== Bos taurus ADP ribosylation factor like GTPase 8A (ARL8A) [G3X6L5] ==

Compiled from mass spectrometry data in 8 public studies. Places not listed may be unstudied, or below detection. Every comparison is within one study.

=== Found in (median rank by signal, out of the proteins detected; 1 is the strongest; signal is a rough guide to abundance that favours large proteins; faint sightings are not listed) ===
• granulosa cells; rank 1200 of 4100 (1 study)
• myoblasts; rank 1400 of 4800 (1 study)
• cumulus cells; rank 1500 of 2100 (1 study)
• anterior pituitary; rank 2300 of 3800 (1 study)
• MDBK cells (Bos taurus with Caprine alphaherpesvirus 1); rank 2100 of 3100 (1 study)
• MDBK cells; rank 2200 of 3100 (1 study)
• testis; rank 3000 of 4400 (1 study)

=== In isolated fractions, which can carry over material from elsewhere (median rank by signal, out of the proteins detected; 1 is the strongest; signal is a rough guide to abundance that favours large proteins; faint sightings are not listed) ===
• uterine fluid, extracellular vesicles; rank 80 of 2100 (1 study)
• rod outer segments, membranes; rank 320 of 2900 (1 study)

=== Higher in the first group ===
• conventional differentiation medium vs undifferentiated myoblasts in myoblast medium — primary bovine myoblast lines derived from skeletal muscle and expanded in culture — 1.8-fold (n=2)